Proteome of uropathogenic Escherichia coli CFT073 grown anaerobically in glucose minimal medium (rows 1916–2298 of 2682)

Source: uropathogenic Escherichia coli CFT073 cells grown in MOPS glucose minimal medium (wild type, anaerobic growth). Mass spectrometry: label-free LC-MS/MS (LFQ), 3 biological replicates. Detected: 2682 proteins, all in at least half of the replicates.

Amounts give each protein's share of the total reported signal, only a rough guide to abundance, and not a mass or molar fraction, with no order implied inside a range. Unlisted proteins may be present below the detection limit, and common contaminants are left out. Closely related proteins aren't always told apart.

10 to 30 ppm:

| gene | description |
| --- | --- |
| aefA | Potassium efflux system kefA |
| alr | Alanine racemase, biosynthetic |
| ampC | Beta-lactamase |
| ampE | Protein AmpE |
| apaH | Bis(5'-nucleosyl)-tetraphosphatase, symmetrical |
| astC | Succinylornithine transaminase |
| bioA | Adenosylmethionine-8-amino-7-oxononanoate aminotransferase |
| bluR | HTH-type transcriptional repressor BluR |
| btuD | Vitamin B12 import ATP-binding protein BtuD |
| c1524 | dATP/dGTP diphosphohydrolase MazZ domain-containing protein |
| c1530 | Integrase catalytic domain-containing protein |
| c1601 | Uncharacterized protein |
| c2453 | Putative polyketide synthase |
| c2464 | 3-sulfinopropanoyl-CoA desulfinase |
| c2791 | CinA-like protein |
| c2893 | Chaperone protein Skp |
| c3381 | cysteine desulfurase |
| c3429 | Protein tas |
| c3564 | histidine kinase |
| c4409 | Fido domain-containing protein |
| c4838 | HTH cro/C1-type domain-containing protein |
| c5477 | HTH cro/C1-type domain-containing protein |
| cdh | CDP-diacylglycerol pyrophosphatase |
| clsB | Cardiolipin synthase B |
| comR | HTH-type transcriptional repressor ComR |
| cusC | Cation efflux system protein CusC |
| cydB | Cytochrome bd-I ubiquinol oxidase subunit 2 |
| digH | Glycosyl hydrolase DigH |
| dinD | DNA-damage-inducible protein D |
| dnaQ | DNA polymerase III subunit epsilon |
| dsbG | Thiol:disulfide interchange protein DsbG |
| entE | Enterobactin synthase component E |
| eptB | Kdo(2)-lipid A phosphoethanolamine 7''-transferase |
| eutC | Ethanolamine ammonia-lyase small subunit |
| fetB | Probable iron export permease protein FetB |
| frlR | Probable fructoselysine utilization operon transcriptional repressor |
| ftsL | Cell division protein FtsL |
| ftsQ | Cell division protein FtsQ |
| fucR | L-fucose operon activator |
| fumD | Fumarase D |
| garD | Galactarate dehydratase (L-threo-forming) |
| gnsB | Protein GnsB |
| gsiC | Glutathione transport system permease protein GsiC |
| hlyA | Hemolysin A |
| hmp | Flavohemoprotein |
| holA | DNA polymerase III subunit delta |
| holC | DNA polymerase III subunit chi |
| holE | DNA polymerase III subunit theta |
| hycB | Formate hydrogenlyase subunit 2 |
| intA | Prophage integrase IntA |
| iucA | IucA protein |
| lapB | Lipopolysaccharide assembly protein B |
| lasT | Uncharacterized tRNA/rRNA methyltransferase LasT |
| lptM | LPS-assembly lipoprotein LptM |
| lpxK | Tetraacyldisaccharide 4'-kinase |
| macB | Macrolide export ATP-binding/permease protein MacB |
| malZ | Maltodextrin glucosidase |
| mngR | Mannosyl-D-glycerate transport/metabolism system repressor MngR |
| mrdB | Peptidoglycan glycosyltransferase MrdB |
| nanM | N-acetylneuraminate epimerase |
| norR | Anaerobic nitric oxide reductase transcription regulator NorR |
| nth | Endonuclease III |
| nudB | Dihydroneopterin triphosphate diphosphatase |
| oppB | Oligopeptide transport system permease protein OppB |
| pncC | Nicotinamide-nucleotide amidohydrolase PncC |
| proV | Glycine betaine/proline betaine transport system ATP-binding protein ProV |
| puuR | HTH-type transcriptional regulator PuuR |
| recC | RecBCD enzyme subunit RecC |
| relE | mRNA interferase toxin RelE |
| rfaH | Transcription antitermination protein RfaH |
| rimI | [Ribosomal protein bS18]-alanine N-acetyltransferase |
| rimK | Ribosomal protein bS6--L-glutamate ligase |
| rnhA | Ribonuclease HI |
| rnlA | mRNA endoribonuclease toxin LS |
| rnm | 5'-3' exoribonuclease Rnm |
| sdaB | L-serine dehydratase 2 |
| sodB | Superoxide dismutase [Fe] |
| tauA | Taurine-binding periplasmic protein |
| tilS | tRNA(Ile)-lysidine synthase |
| torR | TorCAD operon transcriptional regulatory protein TorR |
| tsaC | Threonylcarbamoyl-AMP synthase |
| ugpC | sn-glycerol-3-phosphate import ATP-binding protein UgpC |
| waaV | Putative beta1,3-glucosyltransferase |
| waaW | UDP-galactose:(Galactosyl) LPS alpha1,2-galactosyltransferase |
| yagG | Putative glycoside/cation symporter YagG |
| ybcL | UPF0098 protein YbcL |
| ybeM | Putative protein YbeM |
| ybgA | DUF1722 domain-containing protein |
| ybjI | 5-amino-6-(5-phospho-D-ribitylamino)uracil phosphatase YbjI |
| ycgB | Uncharacterized protein YcgB |
| ycgN | UPF0260 protein YcgN |
| ycjW | Hypothetical transcriptional regulator ycjW |
| yddM | Uncharacterized HTH-type transcriptional regulator YddM |
| ydeN | Uncharacterized sulfatase YdeN |
| yegU | Uncharacterized protein YegU |
| yeiI | Hypothetical sugar kinase yeiI |
| yejA | Uncharacterized protein YejA |
| yfgD | Uncharacterized protein YfgD |
| yfiB | Putative lipoprotein YfiB |
| ygaV | HTH-type transcriptional regulator YgaV |
| ygcF | 7-carboxy-7-deazaguanine synthase |
| yggG | Putative metalloprotease yggG |
| yggW | Heme chaperone HemW |
| yhfK | Uncharacterized protein YhfK |
| yieP | Uncharacterized HTH-type transcriptional regulator YieP |
| yjeK | L-lysine 2,3-aminomutase |
| ynjA | Uncharacterized protein YnjA |
| yqjE | Inner membrane protein YqjE |
| yrdB | Uncharacterized protein YrdB |
| ytfJ | Uncharacterized protein YtfJ |
| zntR | HTH-type transcriptional regulator ZntR |

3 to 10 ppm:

| gene | protein name |
| --- | --- |
| aaaT | L-amino acid N-acetyltransferase AaaT |
| aat | Leucyl/phenylalanyl-tRNA--protein transferase |
| acrD | Probable aminoglycoside efflux pump |
| amiD | N-acetylmuramoyl-L-alanine amidase AmiD |
| aphA | Class B acid phosphatase |
| appY | HTH-type transcriptional regulator AppY |
| aroM | AroM protein |
| astD | N-succinylglutamate 5-semialdehyde dehydrogenase |
| bamE | Outer membrane protein assembly factor BamE |
| bioH | Pimeloyl-[acyl-carrier protein] methyl ester esterase |
| btsR | Transcriptional regulatory protein BtsR |
| btuF | Vitamin B12-binding protein |
| c0060 | Toxin CcdB |
| c0118 | Insertion element IS150 protein InsJ-like helix-turn-helix domain-containing protein |
| c0137 | Colicin immunity protein |
| c0290 | HsdR |
| c0333 | Putative cytoplasmic protein |
| c0337 | Putative conserved protein |
| c0411 | Putative LysR-like transcriptional regulator |
| c0414 | 2,5-diketo-D-gluconic acid reductase A |
| c1165 | Putative P4-family integrase |
| c1191 | Membrane transport protein MMPL domain-containing protein |
| c1194 | Putative enzyme |
| c1270 | Uncharacterized protein |
| c1495 | SF3 helicase domain-containing protein |
| c1546 | Repressor protein |
| c1575 | P21 prophage-derived major head protein |
| c1760 | Putative transcriptional repressor |
| c2160 | CTP pyrophosphohydrolase |
| c2236 | HTH-type transcriptional regulator KdgR |
| c2454 | Condensation domain-containing protein |
| c2463 | [acyl-carrier-protein] S-malonyltransferase |
| c2472 | Transposase |
| c2525 | Uncharacterized protein |
| c3149 | Prophage protein |
| c3565 | Phosphate regulon transcriptional regulatory protein PhoB |
| c3596 | Transposase |
| c3692 | Uncharacterized protein |
| c4021 | Carbohydrate kinase PfkB domain-containing protein |
| c4222 | Putative DNA processing protein |
| c4223 | DNA 3'-5' helicase |
| c4497 | Putative glucosidase |
| c4511 | Uncharacterized protein |
| c4513 | Uncharacterized protein |
| c4759 | Transketolase |
| c5078 | ABC-type dipeptide transporter |
| c5164 | Uncharacterized protein |
| c5174 | Putative iron-regulated outer membrane virulence protein |
| c5304 | Putative conserved protein |
| c5312 | Putative conserved protein |
| c5382 | DUF91 domain-containing protein |
| cadC | Transcriptional activator CadC |
| ccmE | Cytochrome c-type biogenesis protein CcmE |
| ccp | Cytochrome c peroxidase Ccp |
| chuX | Heme utilization cystosolic carrier protein HutX |
| citT | Citrate/succinate antiporter |
| cohE | Prophage repressor CohE |
| creB | Transcriptional regulatory protein CreB |
| csgD | CsgBAC operon transcriptional regulatory protein |
| cyoA | Cytochrome bo(3) ubiquinol oxidase subunit 2 |
| cysZ | Sulfate transporter CysZ |
| dadA | D-amino acid dehydrogenase |
| dadX | Alanine racemase, catabolic |
| dcuS | Sensor histidine kinase DcuS |
| ddpA | Probable D,D-dipeptide-binding periplasmic protein DdpA |
| deoK | Deoxyribokinase |
| dgoR | Galactonate operon transcriptional repressor |
| dinI | DNA damage-inducible protein I |
| dsdA | D-serine dehydratase |
| efeB | Deferrochelatase |
| entA | 2,3-dihydro-2,3-dihydroxybenzoate dehydrogenase |
| entF | Enterobactin synthase component F |
| envZ | Sensor histidine kinase EnvZ |
| eutL | Bacterial microcompartment shell protein EutL |
| fadE | Acyl-coenzyme A dehydrogenase |
| fadL | Long-chain fatty acid transport protein |
| fdhD | Sulfur carrier protein FdhD |
| fdoH | Formate dehydrogenase-O iron-sulfur subunit |
| fecE | Fe(3+) dicitrate transport ATP-binding protein FecE |
| fecI | Ferric citrate uptake sigma factor FecI |
| fepB | Ferric enterobactin-binding periplasmic protein FepB |
| fimB | Type 1 fimbriae regulatory protein FimB |
| fimD | Outer membrane usher protein FimD |
| fkpB | FKBP-type 16 kDa peptidyl-prolyl cis-trans isomerase |
| fldA | Flavodoxin 1 |
| flgM | Negative regulator of flagellin synthesis |
| fliC | Flagellin |
| flk | Flagellar regulator flk |
| garL | 5-keto-4-deoxy-D-glucarate aldolase |
| gatZ | D-tagatose-1,6-bisphosphate aldolase subunit GatZ |
| gcl | Glyoxylate carboligase |
| glaH | Glutarate 2-hydroxylase |
| glcF | Glycolate oxidase iron-sulfur subunit |
| glrK | Sensor histidine kinase GlrK |
| glsA2 | Glutaminase 2 |
| gluQ | Glutamyl-Q tRNA(Asp) synthetase |
| greB | Transcription elongation factor GreB |
| hdfR | HTH-type transcriptional regulator HdfR |
| hisQ | Histidine/lysine/arginine/ornithine transport system permease protein HisQ |
| holD | DNA polymerase III subunit psi |
| htrL | Protein HtrL |
| hyaA | Hydrogenase-1 small chain |
| hybE | Hydrogenase-2 operon protein HybE |
| hycA | Formate hydrogenlyase regulatory protein HycA |
| hycF | Formate hydrogenlyase subunit 6 |
| hycI | Hydrogenase 3 maturation protease |
| intS | Prophage integrase IntS |
| iutA | Ferric aerobactin receptor |
| JW5951/JW5936/JW5935/… | Transposase InsH for insertion sequence element IS5-18 |
| kdpE | KDP operon transcriptional Regulatory protein kdpE |
| kdsC | 3-deoxy-D-manno-octulosonate 8-phosphate phosphatase KdsC |
| kduD | 2-dehydro-3-deoxy-D-gluconate 5-dehydrogenase |
| kefG | Glutathione-regulated potassium-efflux system ancillary protein KefG |
| lpxL | Lipid A biosynthesis lauroyltransferase |
| maa | Maltose O-acetyltransferase |
| malY | Protein MalY |
| mcbR | HTH-type transcriptional regulator McbR |
| mdlA | Multidrug resistance-like ATP-binding protein MdlA |
| mdtB | Multidrug resistance protein MdtB |
| melA | Alpha-galactosidase |
| mlaC | Intermembrane phospholipid transport system binding protein MlaC |
| mlaD | Intermembrane phospholipid transport system binding protein MlaD |
| mngB | Mannosylglycerate hydrolase |
| mobB | Molybdopterin-guanine dinucleotide biosynthesis adapter protein |
| murP | PTS system N-acetylmuramic acid-specific EIIBC component |
| mutM | Formamidopyrimidine-DNA glycosylase |
| nac | Nitrogen assimilation regulatory protein nac |
| nanA | N-acetylneuraminate lyase |
| nanE | Putative N-acetylmannosamine-6-phosphate 2-epimerase |
| nanM1 | N-acetylneuraminate epimerase 1 |
| narQ | Nitrate/nitrite sensor protein NarQ |
| narX | Sensor protein |
| nei | Endonuclease 8 |
| nfo | Probable endonuclease 4 |
| nfrA | Bacteriophage adsorption protein A |
| nlpC | Probable endopeptidase NlpC |
| nudL | Uncharacterized Nudix hydrolase NudL |
| nupC | Nucleoside permease NupC |
| ompC | Outer membrane porin C |
| pal | Peptidoglycan-associated lipoprotein |
| papGII | Fimbrial adhesin PapGII |
| papJ_2 | PapJ protein |
| pasI | Persistence and stress-resistance antitoxin PasI |
| phrB | Deoxyribodipyrimidine photo-lyase |
| pmrD | Polymyxin B resistance protein pmrD |
| preA | NAD-dependent dihydropyrimidine dehydrogenase subunit PreA |
| prlF | Antitoxin PrlF |
| prmC | Release factor glutamine methyltransferase |
| psuG | Pseudouridine-5'-phosphate glycosidase |
| putP | Sodium/proline symporter |
| rbn | Ribonuclease BN |
| rbsD | D-ribose pyranase |
| rdsA | Ribosomal RNA dihydrouridine synthase |
| recF | DNA replication and repair protein RecF |
| rfaI | Lipopolysaccharide 1,3-galactosyltransferase |
| rfaY | Lipopolysaccharide core biosynthesis protein rfaY |
| rfbA | Glucose-1-phosphate thymidylyltransferase 1 |
| rfbB | dTDP-glucose 4,6-dehydratase 1 |
| rluA | Dual-specificity RNA pseudouridine synthase RluA |
| rluE | Ribosomal large subunit pseudouridine synthase E |
| rpiR | HTH-type transcriptional regulator RpiR |
| rssB | Regulator of RpoS |
| sapD | Peptide transport system ATP-binding protein SapD |
| sdhE | FAD assembly factor SdhE |
| secY | Protein translocase subunit SecY |
| sfsA | Sugar fermentation stimulation protein A |
| sodA | Superoxide dismutase [Mn] |
| ssuD | Alkanesulfonate monooxygenase |
| tam | Trans-aconitate 2-methyltransferase |
| tamB | Translocation and assembly module subunit TamB |
| tauD | Alpha-ketoglutarate-dependent taurine dioxygenase |
| tdcE | Formate acetyltransferase |
| thrP | Threonine/serine transporter ThrP |
| tonB | Protein TonB |
| torT | Periplasmic protein TorT |
| treB | PTS system trehalose-specific EIIBC component |
| treF | Cytoplasmic trehalase |
| trmO | tRNA (adenine(37)-N6)-methyltransferase |
| truC | tRNA pseudouridine synthase C |
| tsx | Nucleoside-specific channel-forming protein Tsx |
| ubiC | Chorismate pyruvate-lyase |
| ubiJ | Ubiquinone biosynthesis accessory factor UbiJ |
| uhpA | Transcriptional regulatory protein UhpA |
| uxaB | Altronate oxidoreductase |
| viaA | Regulatory protein ViaA |
| visC | Protein visC |
| waaG | Lipopolysaccharide glucosyltransferase WaaG |
| waaL | Lipid A-core, surface polymer ligase |
| waaO | Lipopolysaccharide glucosyltransferase WaaO |
| waaU | Putative lipopolysaccharide heptosyltransferase 4 |
| wecG | UDP-N-acetyl-D-mannosaminuronic acid transferase |
| xerC | Tyrosine recombinase XerC |
| xni | Flap endonuclease Xni |
| yacC | Uncharacterized protein YacC |
| yacG | DNA gyrase inhibitor YacG |
| yaeR | Uncharacterized protein YaeR |
| yafD | UPF0294 protein YafD |
| yaiI | UPF0178 protein YaiI |
| yaiW | Uncharacterized protein YaiW |
| ybaQ | Uncharacterized HTH-type transcriptional regulator YbaQ |
| ybbJ | Inner membrane protein YbbJ |
| ybfE | Uncharacterized protein YbfE |
| ybhF | Probable multidrug ABC transporter ATP-binding protein YbhF |
| ybjL | Putative transport protein YbjL |
| ycbJ | Uncharacterized protein YcbJ |
| yccS | Inner membrane protein YccS |
| yceB | Uncharacterized lipoprotein YceB |
| ychJ | UPF0225 protein YchJ |
| ychK | PNPLA domain-containing protein |
| yciE | Protein YciE |
| ycjX | Ras-like GTPase YcjX |
| ydcF | Protein YdcF |
| ydfK | Qin prophage DNA-binding transcriptional regulator |
| ydgD | Uncharacterized serine protease YdgD |
| ydhA | C-type lysozyme inhibitor domain-containing protein |
| ydhF | Oxidoreductase YdhF |
| ydhJ | Uncharacterized protein YdhJ |
| ydiH | Uncharacterized protein YdiH |
| ydjH | Uncharacterized sugar kinase YdjH |
| yeaE | NADP-dependent oxidoreductase domain-containing protein |
| yeaH | UPF0229 protein YeaH |
| yeaP | diguanylate cyclase |
| yebH | Ribosomal RNA large subunit methyltransferase A |
| yebV | Uncharacterized protein YebV |
| yedI | Inner membrane protein YedI |
| yedV | Sensor protein |
| yegH | UPF0053 protein YegH |
| yegS | Probable lipid kinase YegS |
| yehD | Fimbrial-type adhesion domain-containing protein |
| yfcM | Transporting ATPase |
| yfdC | Inner membrane protein YfdC |
| yfgC | Beta-barrel assembly-enhancing protease |
| yfhH | Uncharacterized HTH-type transcriptional regulator YfhH |
| ygbI | Uncharacterized HTH-type transcriptional regulator YgbI |
| ygcY | Glucarate dehydratase related protein |
| ygeR | Uncharacterized lipoprotein YgeR |
| yheT | AB hydrolase-1 domain-containing protein |
| yhjC | Hypothetical transcriptional regulator yhjC |
| yiaD | Probable lipoprotein YiaD |
| yiaI | Putative electron transport protein ysaA |
| yibQ | Divergent polysaccharide deacetylase family protein |
| yieG | Adenine permease PurP |
| yigI | Medium/long-chain acyl-CoA thioesterase YigI |
| yigL | Pyridoxal phosphate phosphatase YigL |
| yigW | 3'-5' ssDNA/RNA exonuclease TatD |
| yihM | Uncharacterized protein YihM |
| yihT | Sulfofructosephosphate aldolase |
| yihU | 3-sulfolactaldehyde reductase |
| yjbQ | UPF0047 protein YjbQ |
| yjcO | Sel1-repeat-containing protein YjcO |
| yjdI | Uncharacterized protein YjdI |
| yjdJ | Uncharacterized protein |
| yjfJ | Uncharacterized protein YjfJ |
| yjgB | alcohol dehydrogenase (NADP(+)) |
| yjgM | Uncharacterized N-acetyltransferase YjgM |
| yjiR | Uncharacterized HTH-type transcriptional regulator YjiR |
| yjjG | Pyrimidine 5'-nucleotidase YjjG |
| yjjU | Uncharacterized protein YjjU |
| yjjX | Inosine/xanthosine triphosphatase |
| ykgG | LUD domain-containing protein |
| yleB | 2-octaprenyl-3-methyl-6-methoxy-1,4-benzoquinol hydroxylase |
| ynbE | Outer membrane lipoprotein YnbE |
| ynhC | SufD protein |
| ynhD | Probable ATP-dependent transporter sufC |
| ynjD | Hypothetical ABC transporter ATP-binding protein ynjD |
| yoaB | RutC family protein YoaB |
| yoaE | UPF0053 inner membrane protein YoaE |
| yojI | ABC transporter ATP-binding/permease protein YojI |
| ypfH | Esterase YpfH |
| yqcA | Flavodoxin YqcA |
| yqjG | Glutathionyl-hydroquinone reductase YqjG |
| ytfH | Uncharacterized HTH-type transcriptional regulator YtfH |